== nudix hydrolase 18 (NUDT18), Sus scrofa ==

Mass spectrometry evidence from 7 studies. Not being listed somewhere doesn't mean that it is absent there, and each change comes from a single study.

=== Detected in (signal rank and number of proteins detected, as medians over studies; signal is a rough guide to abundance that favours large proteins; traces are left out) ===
sperm | no. 720 of 1700 (1 study)
sperm | no. 890 of 1500 (2 studies, 880 to 900)
pancreas | no. 2400 of 6900 (1 study)
pituitary gland | no. 2800 of 6400 (1 study)
cerebral cortex | no. 2700 of 4600 (1 study)
longissimus dorsi muscle | no. 3500 of 5100 (1 study)

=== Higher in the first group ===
6 months vs 0 months old, large-body Lijiang pigs [longissimus dorsi muscle of large-body Lijiang pigs]: 2.4x (n=3)
6 months vs 0 months old, small-body Lijiang pigs [longissimus dorsi muscle of small-body Lijiang pigs]: 2.6x (n=3)